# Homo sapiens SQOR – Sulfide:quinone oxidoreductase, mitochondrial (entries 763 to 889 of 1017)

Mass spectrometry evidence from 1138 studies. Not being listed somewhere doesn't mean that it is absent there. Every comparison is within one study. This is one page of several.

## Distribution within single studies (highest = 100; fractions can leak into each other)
  NCI-H2030 cells 100, A431 cells 48, Jurkat cells 38, MCF7 cells 25, down to SK-MEL-147 cells 2
  PANC-1 cells 100, Panc 10.05 cells 95, MIA PaCa-2 cells 13, HPAC cells 10, down to SW1990 cells 1
  A549 cells 100, Jurkat cells 93, GAMG cells 75, HepG2 cells 65, down to U2OS cells 1
  PLC/PRF/5 cells 100, HLE cells 77, HLF cells 73, SNU-387 cells 44, down to SNU-182 cells 1
  GIN8 cells 100, GIN31 cells 69, GIN28 cells 28, astrocytes 16
  GIN8 cells membranes 100, GIN31 cells membranes 61, GIN28 cells membranes 25, astrocytes membranes 17
  JHOC-5 cells 100, SK-OV-3 cells 41, CaOV3 cells 21, ES-2 cells 20, down to NIH:OVCAR-3 cells 2
  bone marrow reticulocytes 100
  gastric tumor tissue 100, gastric tumor tissue immune cells 40, gastric tumor stroma 28
  MCF-12F cells mitochondria 100, MDA-MB-231 cells mitochondria 40, T47D cells mitochondria 28
  NOMO-1 cells 100, K562 cells 34, MOLM-16 cells 17
  MCF10A cells 100, MDA-MB-231 cells 9, BT-549 cells 4
  proximal colon 100, distal colon 86, terminal ileum 46
  fractions of MDA-MB-231 cells: motile vesicles 100, blebbisomes 55, large extracellular vesicles 17, small extracellular vesicles 1

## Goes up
  6 Gy irradiation (48 h) vs untreated, in PBRM1 knockout cells [human 1BR3-hTERT immortalized fibroblasts]: 1.6× (n=2)
  long-term zinc treatment vs untreated [human 22Rv1 prostate cancer cells]: 1.9× (n=3)
  dexamethasone (1 µM, 48 h) vs untreated [human A549 lung adenocarcinoma cells]: 2.1× (n=4)
  PRDX6 knockdown vs control siRNA [human A549 lung carcinoma cells]: 1.5× (n=3)
  SARS-CoV-2 infection (24 h) vs mock [human A549-ACE2 cells]: 1.7× (n=4)
  osteogenic induction for 14 days vs growth medium (day 0), mock control cells [human ASC/TERT1 adipose-derived mesenchymal stem cells carrying an empty vector]: 10× (n=3)
  osteogenic induction for 14 days vs growth medium (day 0), control shRNA cells [human ASC/TERT1 adipose-derived mesenchymal stem cells carrying a control shRNA vector]: 6.1× (n=3)
  ARDS vs healthy control [sorted CD14++CD16- classical blood monocytes of adults]: 18× (n=4)
  TNT10 nanotube surface vs untreated titanium scaffold [human bone marrow mesenchymal stem cells (hBMSCs) cultured on porous Ti-6Al-4V scaffolds for 24 h]: 2.1× (n=3)
  adipogenic differentiation (14 days) vs undifferentiated [human bone marrow-derived mesenchymal stromal cells expanded in culture]: 2× (n=5)
  interferon gamma vs untreated [cultured human brain endothelial cells]: 1.7× (n=3)
  triple-negative breast tumor vs matched adjacent non-tumor tissue [surgically resected breast tissue from patients with triple-negative breast cancer]: 2.8× (n=9)
  TNFa-mix vs untreated [human Caco-2 cells]: 2.1× (n=6)
  hESC-macrophage engraftment vs no macrophages, day 3 [engineered cardiac microtissues from human embryonic stem cell-derived cardiomyocytes and fibroblasts]: 2.4× (n=7)
  hESC-macrophage engraftment vs no macrophages, day 14 [engineered cardiac microtissues from human embryonic stem cell-derived cardiomyocytes and fibroblasts]: 2.3× (n=9)
  high-grade (degraded) vs low-grade (intact) cartilage from the same patients [chondrocytes freshly isolated from knee cartilage of people with osteoarthritis]: 1.4× (n=68)
  differentiated cells vs stem cells [differentiated epithelial cells of human colon organoids grown in vitro vs stem cells of human colon organoids grown in vitro]: 1.6× (n=3)
  interferon gamma (600 ng/ml, 48 h) vs DMSO vehicle control [colorectal cancer patient-derived organoid cells expanded in culture]: 1.4× (n=3)
  STM METTL3 inhibitor vs DMSO [cultured human cells]: 1.7× (n=4)
  conversion into adipocyte-like cells vs non-converted fibroblasts [normal human dermal fibroblasts cultured in vitro]: 2.1× (n=6)
  30 days of differentiation vs undifferentiated stem cells [human neocortex-derived neuroepithelial stem cell cultures]: 2.7× (n=3)
  60 days of differentiation vs undifferentiated stem cells [human neocortex-derived neuroepithelial stem cell cultures]: 5.7× (n=3)
  90 days of differentiation vs undifferentiated stem cells [human neocortex-derived neuroepithelial stem cell cultures]: 7.3× (n=3)
  120 days of differentiation vs undifferentiated stem cells [human neocortex-derived neuroepithelial stem cell cultures]: 7× (n=2)
  toxic epidermal necrolysis vs healthy skin [pan-cytokeratin-positive keratinocytes laser-microdissected from FFPE skin biopsies of people]: 2.2× (n=5)
  late basophilic stage vs proerythroblast/early basophilic stage [FACS-sorted erythroid cells from in vitro differentiation of human CD34+ hematopoietic stem and progenitor cells]: 1.7× (n=4)
  polychromatophilic stage vs late basophilic stage [FACS-sorted erythroid cells from in vitro differentiation of human CD34+ hematopoietic stem and progenitor cells]: 1.6× (n=4)
  Barrett's esophagus vs normal esophagus [esophageal biopsies from humans]: 1.6× (n=5)
  neoplastic parenchyma vs histologically healthy acinar parenchyma [microdissected parenchymal regions of pancreas from pancreatic ductal adenocarcinoma patients]: 2.2× (n=9)
  HSV-1 infection 72 h vs 0 h [human gingival fibroblasts cultured in vitro]: 1.7× (n=3)
  5 µM FRB44 vs untreated [patient-derived GNS166 glioma stem cells cultured as adherent neural stem cell cultures]: 1.7× (n=4)
  YRDC knockdown vs control knockdown, both in high threonine medium [human GSC456 glioblastoma stem cells]: 1.9× (n=4)
  conditioned medium from UVA-irradiated NHEK vs from non-irradiated NHEK [human HaCaT keratinocyte cell line]: 1.6× (n=7)
  USP18 knockout vs wild type, both treated with IFN [human HAP1 cells]: quantified only in KO + IFN (n=3)
  IFNα2a vs untreated, in USP18 knockout [human HAP1 cells]: quantified only in KO + IFN (n=3)
  chloroquine vs untreated [human Hap1 cells]: 2.2× (n=2)
  IFNγ vs untreated [human HAP1 wild-type cells]: 1.8× (n=3)
  IFNγ vs untreated, in TAP2 knockout cells [human HAP1 TAP2 knockout cells]: 1.6× (n=3)
  gefitinib-resistant HCC827/GR vs parental HCC827 [human HCC827 lung adenocarcinoma cells]: 1.6× (n=3)
  alternative oxidase expression vs none, in COX6B1 knockout cells [human HEK293 cells]: 2.5× (n=3, technical repeats)
  ATP5F1B knockout vs wild type [human HEK293 cells]: 1.8× (n=3)
  SDHA knockout vs control [human HEK293 cells]: 2.7× (n=3)
  chronic heat stress 39 °C for 4 days vs 37 °C, wild type [human HEK293T cells]: 1.6× (n=3)
  chronic heat stress 39 °C for 4 days vs 37 °C, Hsp90β knockout [human HEK293T cells]: 1.9× (n=3)
  day 11 vs day 7 of culture [human hematopoietic stem cells cultured ex vivo]: 19× (n=4)
  serum-free substitute vs fetal bovine serum at seeding, 1 week culture [3D spheroids of primary human hepatocytes]: 1.9× (n=4)
  serum-free substitute vs fetal bovine serum at seeding, 2 weeks culture [3D spheroids of primary human hepatocytes]: 1.6× (n=4)
  serum-free substitute vs fetal bovine serum at seeding, 3 weeks culture [3D spheroids of primary human hepatocytes]: 1.6× (n=4)
  HCMV infection (48 h) vs mock, in wild-type cells [human HFF-1 foreskin fibroblasts]: 2× (n=4)
  HCMV infection (72 h) vs mock, in wild-type cells [human HFF-1 foreskin fibroblasts]: 2.3× (n=4)
  HCMV infection (48 h) vs mock, in ZAP knockout cells [human HFF-1 foreskin fibroblasts]: 2× (n=4)
  HCMV infection (72 h) vs mock, in ZAP knockout cells [human HFF-1 foreskin fibroblasts]: 1.8× (n=4)
  vaccinia virus infection (18 h) vs mock [human HFFF-TERT fibroblasts, cell-surface glycoprotein enrichment]: 2× (n=2)
  venetoclax-azacitidine resistant subline vs parental [human HL-60 acute myeloid leukemia cells]: 3.5× (n=4)
  ATRA (10 µM, 72 h) vs no ATRA, wild type [human HL-60 cells]: quantified only in WT 72 h ATRA (n=2)
  PHD2 and GSTP1 double knockout vs control [human HT29 colorectal cancer cells]: 3.1× (n=3)
  MERS-CoV infection (24 h) vs mock [human Huh7 hepatoma cells]: 1.4× (n=3)
  10 µM DUBTAC A1 (48 h) vs DMSO [human Huh7 cells]: 1.5× (n=3)
  dengue virus 2 infection vs mock, in empty-vector control cells [human Huh7.5 hepatoma cells transduced with lentivirus]: 2.6× (n=5)
  replicative senescent vs proliferative [NP-40-insoluble fraction of human IMR90 lung fibroblasts]: 2.2× (n=4)
  replicative senescent vs proliferative, both ATP-supplemented [NP-40-insoluble fraction of human IMR90 lung fibroblasts]: 2.3× (n=4)
  replicative senescent vs proliferative [NP-40-soluble fraction of human IMR90 lung fibroblasts]: 2.3× (n=4)
  replicative senescent vs proliferative, both ATP-supplemented [NP-40-soluble fraction of human IMR90 lung fibroblasts]: 2.4× (n=4)
  replicative senescent vs proliferative [total lysate of human IMR90 lung fibroblasts]: 2.3× (n=4)
  Inflachromene (5 days) vs untreated [proliferative early-passage human IMR90 lung fibroblasts]: 2.9× (n=3)
  serum starvation (0.01% FBS, 1 day) vs complete medium [proliferative early-passage human IMR90 lung fibroblasts]: 1.6× (n=3)
  replicative senescence vs proliferative cells [human IMR90 lung fibroblasts]: 1.8× (n=4)
  replicative senescence vs proliferative [human IMR90 lung fibroblasts]: 1.9× (n=4)
  replicative senescence vs proliferative, both treated with 8 uM Bortezomib for 4 h [human IMR90 lung fibroblasts]: 1.9× (n=4)
  day 60 vs day 5 of maturation, wild type [human iPSC-derived cardiomyocytes]: 21× (n=3)
  day 17 of differentiation vs day 0 [human induced pluripotent stem cells differentiated into keratinocytes in culture]: quantified only in Day 17 (n=5)
  day 7 of differentiation vs day 0 iPSCs [human Ff-I01 iPSCs differentiated into hepatocyte-like cells in 2D culture]: 1.8× (n=3)
  day 9 of differentiation vs day 0 iPSCs [human Ff-I01 iPSCs differentiated into hepatocyte-like cells in 2D culture]: 2× (n=3)
  day 11 of differentiation vs day 0 iPSCs [human Ff-I01 iPSCs differentiated into hepatocyte-like cells in 2D culture]: 3× (n=3)
  day 13 of differentiation vs day 0 iPSCs [human Ff-I01 iPSCs differentiated into hepatocyte-like cells in 2D culture]: 4.9× (n=3); this study has 2 more such comparisons
  apical-out suspension culture vs Matrigel culture, both in differentiation medium for 6 days [human jejunal enteroids derived from adult stem cells]: 2.2× (n=4)
  CTL019 CAR-T cells (3 days) vs no CAR-T cells, non-targeting control [human JeKo-1 mantle cell lymphoma cells with CRISPR activation]: 3.2× (n=3)
  severe alcohol-related hepatitis vs healthy liver [RIPA-soluble protein fraction of human liver tissue]: 2.1× (n=11)
  severe alcohol-related hepatitis vs healthy liver [RIPA-insoluble protein fraction of human liver tissue]: 1.9× (n=11)
  bicalutamide-resistant vs parental [human LNCaP prostate cancer cells grown in 2D culture]: 11× (n=3)
  apalutamide-resistant vs parental [human LNCaP prostate cancer cells grown in 2D culture]: 19× (n=3)
  bicalutamide-resistant vs parental [human LNCaP prostate cancer cells grown as 3D organoids in matrix]: 4.1× (n=4)
  apalutamide-resistant vs parental [human LNCaP prostate cancer cells grown as 3D organoids in matrix]: 8.1× (n=4)
  fibrotic honeycomb airways vs non-fibrotic control airways [airway cells laser-microdissected from human lung tissue sections]: 1.7× (n=6)
  M1 macrophages vs monocytes [monocyte-derived myeloid cells from healthy human blood donors vs monocytes from healthy human blood donors]: 3.6× (n=3)
  M2 macrophages vs monocytes [monocyte-derived myeloid cells from healthy human blood donors vs monocytes from healthy human blood donors]: 2.6× (n=3)
  long-term estrogen-deprived (LTED) vs parental, both serum-starved and unstimulated [human MCF7 breast cancer cells]: 1.7× (n=3)
  long-term estrogen-deprived (LTED) cells in their own estrogen-free medium vs parental cells in normal medium [human MCF7 breast cancer cells]: 2× (n=3)
  tamoxifen-resistant (TAMR) cells with 4-hydroxytamoxifen vs parental cells in normal medium [human MCF7 breast cancer cells]: 1.8× (n=3)
  long-term estrogen deprivation vs parental regular medium [human MCF7 breast cancer cells]: 2.5× (n=3)
  palbociclib (7 days) vs DMSO, in serum-containing medium [human MDA-MB-231 breast cancer cells]: 2.5× (n=2)
  palbociclib (7 days) vs DMSO, serum-free medium for the last 24 h [human MDA-MB-231 breast cancer cells]: 2.1× (n=3)
  radioresistant vs parental (radiosensitive) [human MDA-MB-231 triple-negative breast cancer cells]: 47× (n=3)
  doxycycline-induced EWSR1-FLI1 knockdown vs untreated [human MHH-ES-1 Ewing sarcoma cells with doxycycline-inducible EWSR1-FLI1 shRNA]: 1.5× (n=3)
  100 nM crenolanib vs DMSO control [human MOLM-14 acute myeloid leukemia cells]: 1.4× (n=3)
  crenolanib plus HPI-1 combination vs DMSO control [human MOLM-14 acute myeloid leukemia cells]: 1.4× (n=3)
  M1 polarization (LPS + IFN-gamma) vs M2 polarization (IL-4 + IL-13) [in vitro polarized macrophages derived from blood monocytes of healthy donors]: 2.1× (n=3)
  CAF-induced MDSC vs immature dendritic cells [monocyte-derived myeloid cells from healthy human blood donors]: 1.6× (n=3)
  500 nM brequinar (7 days) vs DMSO [human PaTu-8902 pancreatic cancer cells]: 2.8× (n=3)
  5 uM brequinar (7 days) vs DMSO [human PaTu-8902 pancreatic cancer cells]: 3.1× (n=3)
  5 uM brequinar (24 h) vs DMSO [human PaTu-8988T pancreatic cancer cells]: 1.3× (n=3)
  castration-resistant LNCaP-AI vs hormone-naive LNCaP tumours [orthotopic tumours from human LNCaP prostate cancer cells grown in the prostate of male nude mice]: 2.4× (n=3)
  day 8 vs day 0 of neuronal induction, 2D culture [human ReNcell neural stem cells differentiated into neurons]: 1.6× (n=2)
  day 18 vs day 0 of neuronal induction, 2D culture [human ReNcell neural stem cells differentiated into neurons]: 1.8× (n=2)
  day 3 vs day 0 of neuronal induction, 3D culture [human ReNcell neural stem cells differentiated into neurons]: 1.3× (n=2)
  day 8 vs day 0 of neuronal induction, 3D culture [human ReNcell neural stem cells differentiated into neurons]: 1.6× (n=2)
  day 18 vs day 0 of neuronal induction, 3D culture [human ReNcell neural stem cells differentiated into neurons]: 2.4× (n=2)
  FT671 vs DMSO, undifferentiated [human SH-SY5Y neuroblastoma cells]: quantified only in Undiff FT671 (n=3)
  differentiation for 10 days vs undifferentiated, wild type [human SH-SY5Y neuroblastoma cells]: 2.9× (n=3)
  3D culture vs 2D culture [human SK-HEP-1 hepatocellular carcinoma cells]: 1.9× (n=4)
  psoriatic lesional skin vs healthy skin [skin biopsies of human volunteers and psoriasis patients]: 1.6× (n=5)
  CDS2 knockout vs control sgRNA [human SK-MEL-2 melanoma cells]: 2× (n=4)
  EZH2 inhibitor vs DMSO [human SU-DHL-6 diffuse large B cell lymphoma cells]: 1.7× (n=4)